Title: AP3B1, AP-3 complex subunit beta in Sus scrofa

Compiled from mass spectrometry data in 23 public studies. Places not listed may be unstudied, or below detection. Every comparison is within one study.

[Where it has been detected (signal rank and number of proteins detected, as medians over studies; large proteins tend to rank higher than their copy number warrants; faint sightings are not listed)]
• anterior pituitary cells — no. 500 of 6400 (1 study)
• granulosa cells — no. 620 of 3700 (2 studies, 540 to 710)
• kidney — no. 610 of 3300 (1 study)
• endometrium — no. 890 of 5100 (1 study)
• pancreatic ductal organoids — no. 1200 of 8300 (1 study)
• pituitary gland — no. 1100 of 6400 (1 study)
• IPEC-J2 cells — no. 710 of 2000 (1 study)
• IPEC-J2 cells (Sus scrofa with Salmonella enterica) — no. 750 of 2100 (1 study)
• pancreas — no. 1400 of 6500 (2 studies, 1200 to 1600)
• lung — no. 1200 of 4200 (2 studies, 1000 to 1300)
• lung lower lobe — no. 1000 of 3200 (1 study)
• lung upper lobe — no. 980 of 2900 (1 study)
• airway leukocytes — no. 940 of 2400 (1 study)
• duodenum — no. 1300 of 3500 (1 study)
• liver — no. 1600 of 5600 (1 study)
• breast — no. 1000 of 2200 (1 study)
• lung — no. 1500 of 4600 (1 study)
• jejunum — no. 1500 of 3500 (1 study)
• distal colon — no. 1400 of 3200 (1 study)
• stomach pylorus — no. 1400 of 3000 (1 study)
• caudate nucleus — no. 1800 of 5100 (1 study)
• peripheral blood mononuclear cells — no. 1400 of 2800 (1 study)
• stomach fundus — no. 1500 of 2400 (1 study)
• left atrium — no. 2200 of 5200 (1 study)
• cecum — no. 1900 of 3500 (1 study)
• right atrium — no. 2300 of 5200 (1 study)
• heart left ventricle — no. 2100 of 3500 (1 study)
• proximal colon — no. 2100 of 3500 (1 study)
• right ventricle — no. 2600 of 5000 (1 study)
• left ventricle — no. 2600 of 5000 (1 study)
• ileum — no. 2200 of 3300 (1 study)
• longissimus dorsi muscle — no. 2900 of 5100 (1 study)
• cerebral cortex — no. 2800 of 4600 (1 study)

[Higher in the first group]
• Duchenne muscular dystrophy model (DMD exon 52 deletion) vs wild type [skeletal muscle (tibialis cranialis) of 3.5-month-old pigs]: 1.7-fold (n=3)